Title: rplD Large ribosomal subunit protein uL4, Flavobacterium johnsoniae [A5FMY0]

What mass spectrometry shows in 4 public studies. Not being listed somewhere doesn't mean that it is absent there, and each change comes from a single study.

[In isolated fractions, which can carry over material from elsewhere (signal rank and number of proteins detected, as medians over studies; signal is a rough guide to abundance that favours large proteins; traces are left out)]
cultured cells, 50S ribosomal subunits — rank 15 of 80 (1 study)
cultured cells, membranes — rank 150 of 1700 (2 studies, 53 to 240)
cultured cells, outer membrane — rank 220 of 1800 (1 study)
cultured cells, soluble fraction — rank 320 of 2400 (1 study)
cultured cells, culture medium — rank 300 of 1200 (1 study)